nhr-49 – Nuclear hormone receptor family member nhr-49 in Caenorhabditis elegans [O45666]

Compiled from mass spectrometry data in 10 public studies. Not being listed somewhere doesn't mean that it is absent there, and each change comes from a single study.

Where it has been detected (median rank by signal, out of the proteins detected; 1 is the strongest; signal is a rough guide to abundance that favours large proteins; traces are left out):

- whole organism — rank 2800 of 5200 (2 studies, 2600 to 3100)
- whole animal — rank 3000 of 6000 (1 study)
- whole body — rank 2900 of 5300 (4 studies, 1600 to 3600)
- young adult — rank 3700 of 5400 (1 study)

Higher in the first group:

- ufd-3 mutant vs wild type [whole Caenorhabditis elegans worms]: 1.6x (n=3)
- ncl-1 RNAi vs control RNAi at adult day 12 [whole adult Caenorhabditis elegans worms fed E. coli HT115]: 1.6x (n=5)

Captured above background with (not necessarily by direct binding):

- GCN-1 pull-down vs N2 control [GFP-Trap pull-downs from Caenorhabditis elegans]: quantified only in GCN-1 IP (n=3)
- DAF-16::TurboID pull-down vs control line pull-down, wild-type background [streptavidin pull-downs of biotinylated proteins from whole Caenorhabditis elegans animals]: quantified only in DAF-16 wild type (n=3)
- DAF-16::TurboID pull-down in daf-2(e1370) vs control line pull-down [streptavidin pull-downs of biotinylated proteins from whole Caenorhabditis elegans animals]: quantified only in DAF-16 daf-2 (n=3)